Lipids detected in distal small intestine (ileum) contents of untreated C57BL/6 mice

Luminal material from the distal small intestine was taken from C57BL/6 mice that drank vehicle-only water for 24 hours, as controls for amoxicillin treatment. Lipid-range metabolites were detected by untargeted reversed-phase LC-MS/MS in positive mode.

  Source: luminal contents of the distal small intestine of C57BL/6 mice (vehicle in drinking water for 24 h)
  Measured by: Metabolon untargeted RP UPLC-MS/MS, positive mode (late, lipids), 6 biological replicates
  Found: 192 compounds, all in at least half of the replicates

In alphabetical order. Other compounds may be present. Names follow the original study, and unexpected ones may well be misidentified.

molecule,seen in
1-Deoxysphinganine,6/6
Afromosin,5/6
alpha-Tocopherol,6/6
alpha-Tocopherol acetate,6/6
alpha-Tocotrienol,6/6
Arachidonoyl ethanolamide,6/6
beta-Cryptoxanthin,6/6
beta-Sitosterol,6/6
Bilirubin,6/6
Bilirubin (tentative),3/6
Biliverdin,5/6
Campesterol,6/6
CAR 12:0,6/6
CAR 12:1,6/6
CAR 14:0,6/6
CAR 14:1 (tentative),6/6
CAR 16:0,6/6
CAR 16:1 (tentative),6/6
CAR 17:0 (tentative),5/6
CAR 18:0,6/6
CAR 18:0;DC (tentative),6/6
CAR 18:1,6/6
CAR 18:1;DC (tentative),6/6
CAR 18:2 (tentative),6/6
CAR 18:3 (tentative),6/6
CAR 20:0 (tentative),3/6
CAR 20:1 (tentative),6/6
CAR 20:2 (tentative),4/6
CAR 20:3 (tentative),3/6
CAR 20:4,6/6
Carotene diol,6/6
Cer 17:1;O2/16:0 (tentative),6/6
Cer 18:0;O2/16:0,6/6
Cer 18:0;O2/18:0 (tentative),6/6
Cer 18:0;O3/16:0,6/6
Cer 18:1;O2/16:0,6/6
Cer 18:1;O2/16:0;OH,6/6
Cer 18:1;O2/18:0 (tentative),6/6
Cer 18:1;O2/18:1 (tentative),6/6
Cer 20:1;O2/20:0 (tentative),6/6
Cer 32:1;O2 (tentative),6/6
Cer 34:2;O2 (tentative),6/6
Cer 35:1;O2 (tentative),6/6
Cer 42:3;O2 (tentative),6/6
Cer t18:0/18:0 (tentative),6/6
Cholest-4-en-3-one,6/6
Cholesterol,6/6
Dehydrophytosphingosine (tentative),6/6
delta-Tocopherol,6/6
DG 16:0_18:2 (tentative),6/6
DG 16:0_18:3 (tentative),3/6
DG 16:0_20:4 (tentative),4/6
DG 18:0/20:4 (tentative),5/6
DG 18:0_18:2 (tentative),3/6
DG 18:1_18:2,6/6
DG 18:1_20:4 (tentative),6/6
DG 18:2_18:2 (tentative),6/6
DG 18:2_18:3 (tentative),6/6
DG 18:2_20:4 (tentative),6/6
DG 18:2_22:6 (tentative),6/6
DG 34:3 (tentative),4/6
DGDG 16:0/18:2 (tentative),6/6
DGDG 18:2/18:2 (tentative),5/6
FAHFA 18:2/18:0 (tentative),6/6
gamma-Tocopherol or beta-Tocopherol,6/6
gamma-Tocotrienol,6/6
Glycitein,6/6
Heme,4/6
Heptadecanoyl ethanolamide (tentative),6/6
HexCer 18:1;O2/16:0,6/6
Lignoceroyl ethanolamide (tentative),4/6
Linolenoyl ethanolamide,6/6
Linoleoylcholine (tentative),6/6
LPC 14:0,6/6
LPC 15:0 (tentative),6/6
LPC 16:0,6/6
LPC 16:1 (tentative),6/6
LPC 18:0,6/6
LPC 18:1,6/6
LPC 18:2,6/6
LPC 18:3 (tentative),6/6
LPC 19:0,6/6
LPC 20:0,6/6
LPC 20:1 (tentative),6/6
LPC 22:0,6/6
LPC 22:1 (tentative),6/6
LPC 24:0,6/6
LPC 24:1 (tentative),6/6
LPC 26:0 (tentative),6/6
LPC O-16:0,6/6
LPC O-18:0 (tentative),6/6
LPE 16:0,6/6
LPE 18:0,6/6
LPE O-16:0 (tentative),6/6
LPE P-16:0 (tentative),6/6
LPE P-18:0 (tentative),6/6
MGDG 16:0_18:2 (tentative),5/6
MGDG 18:2/18:2 (tentative),6/6
NAE 22:0 (tentative),4/6
Oleoylcholine,5/6
Palmitoleoyl ethanolamide (tentative),6/6
Palmitoyl ethanolamide,6/6
Palmitoylcholine,6/6
PC 14:0/16:0,6/6
PC 14:0/20:4 (tentative),5/6
PC 15:0/18:2 (tentative),6/6
PC 15:0/20:4 (tentative),5/6
PC 16:0/15:0 (tentative),6/6
PC 16:0/16:0,6/6
PC 16:0/16:1 (tentative),6/6
PC 16:0/18:0,6/6
PC 16:0/18:1,6/6
PC 16:0/18:2,6/6
PC 16:0/20:3 (tentative),6/6
PC 16:0/20:4,6/6
PC 16:0/20:5 (tentative),6/6
PC 16:0/22:6,6/6
PC 17:0/18:1 (tentative),6/6
PC 17:0/18:2 (tentative),6/6
PC 17:0/20:4 (tentative),6/6
PC 18:0/18:1,6/6
PC 18:0/18:2 (tentative),6/6
PC 18:0/20:3 (tentative),6/6
PC 18:0/20:4,6/6
PC 18:0/22:4 (tentative),3/6
PC 18:0/22:5 (tentative),6/6
PC 18:0/22:6,6/6
PC 18:1/18:2 (tentative),6/6
PC 18:1/22:6 (tentative),6/6
PC 18:2/18:2,6/6
PC 18:2/18:3 (tentative),6/6
PC 18:2/20:4 (tentative),6/6
PC 20:0_20:4 (tentative),3/6
PC O-16:0/16:0 (tentative),6/6
PC O-18:0/20:4 (tentative),6/6
PC P-16:0/22:6 (tentative),3/6
PE 16:0/16:1 (tentative),6/6
PE 16:0/18:1,6/6
PE 16:0/18:2,6/6
PE 16:0/22:6 (tentative),6/6
PE 16:0_16:0 (tentative),6/6
PE 18:0/18:1,6/6
PE 18:0/18:2 (tentative),6/6
PE 18:0/20:3 (tentative),6/6
PE 18:0/20:4,6/6
PE 18:0/22:6 (tentative),6/6
PE 18:1/18:2 (tentative),6/6
PE 18:1/22:6 (tentative),6/6
PE 18:2_18:2 (tentative),6/6
PE O-18:0 (tentative),6/6
PE P-16:0/20:4 (tentative),6/6
PE P-16:0/22:6 (tentative),6/6
PE P-18:0/18:1,5/6
PE P-18:0/20:4 (tentative),6/6
PE-Cer 18:1;O2/16:0,6/6
PG 16:0_18:1,6/6
Pheophorbide A,6/6
Pheophytin a,6/6
Phytosphingosine,6/6
PI 16:0/18:1 (tentative),6/6
PI 16:0/18:2,6/6
PI 16:0/20:4 (tentative),5/6
PI 18:0/18:2,6/6
PI 18:0/20:4,6/6
PI 18:0_20:3 (tentative),4/6
PI 18:0_22:6 (tentative),3/6
Protoporphyrin IX,6/6
PS 18:0_18:1,6/6
PS 18:0_18:2,6/6
SM 18:0;O2/16:0 (tentative),6/6
SM 18:0;O2/22:0 (tentative),6/6
SM 18:1;O2/14:0 or SM 16:1;O2/16:0 (tentative),6/6
SM 18:1;O2/16:0;O (tentative),6/6
SM 18:1;O2/18:0,6/6
SM 18:1;O2/22:0 (tentative),6/6
SM 18:1;O2/23:0 (tentative),6/6
SM 18:1;O2/24:0,6/6
SM 18:1;O2/24:1 or SM 18:2;O2/24:0 (tentative),6/6
SM 18:2;O2/16:0 or SM 18:1;O2/16:1 (tentative),5/6
SM 33:1;O2 (tentative),6/6
SM 34:1;O2,6/6
SM 35:1;O2,6/6
SM 36:0;O2 (tentative),4/6
SM 38:1;O2 (tentative),6/6
SM 42:3;O2 (tentative),6/6
SPH 17:1;O2,6/6
Sphingadienine,6/6
Sphinganine,6/6
Sphingosine,6/6
Stearoyl ethanolamide,6/6
Stearoylcholine (tentative),6/6
Stigmastadienone,6/6

Many phosphatidylcholines, lysophospholipids, sphingomyelins and acylcarnitines are detected. Dietary plant lipids and pigments, including DGDG, pheophytin a and beta-cryptoxanthin, are also detected.